**Rattus norvegicus Fbll1 Fibrillarin-like 1**

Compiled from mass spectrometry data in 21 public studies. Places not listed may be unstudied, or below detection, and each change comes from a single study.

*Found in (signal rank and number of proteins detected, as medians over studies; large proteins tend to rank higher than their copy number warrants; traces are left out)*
- heart primordium  no. 440 of 7200 (1 study)
- primitive heart tube  no. 640 of 7100 (1 study)
- bone marrow mesenchymal stromal cells  no. 940 of 7300 (1 study)
- cerebellum molecular layer  no. 1800 of 5100 (1 study)
- nucleus accumbens  no. 1900 of 4600 (1 study)
- cortical neurons  no. 1900 of 4700 (1 study)
- heart  no. 1900 of 4400 (3 studies, 1100 to 2200)
- medial amygdala  no. 2100 of 4500 (1 study)
- Sertoli cells  no. 2300 of 4400 (1 study)
- hippocampus  no. 3000 of 6800 (4 studies, 2800 to 4600)
- medial prefrontal cortex  no. 2500 of 4500 (1 study)
- neurointermediate lobe of pituitary  no. 3200 of 7400 (2 studies, 2700 to 3700)
- oligodendrocyte precursor cells  no. 2200 of 3400 (1 study)
- cultured neuronal cells  no. 3000 of 6300 (1 study)
- cerebellar white matter  no. 3000 of 4900 (1 study)
- frontal cortex  no. 3300 of 4800 (1 study)

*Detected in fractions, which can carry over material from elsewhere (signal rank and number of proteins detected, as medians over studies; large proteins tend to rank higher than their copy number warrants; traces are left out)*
- forebrain, nucleus  no. 110 of 850 (1 study)

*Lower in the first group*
- spinal cord of adult Sprague-Dawley rats; cryoapplication spinal cord injury site vs intact (15 h): 3.2× (n=2)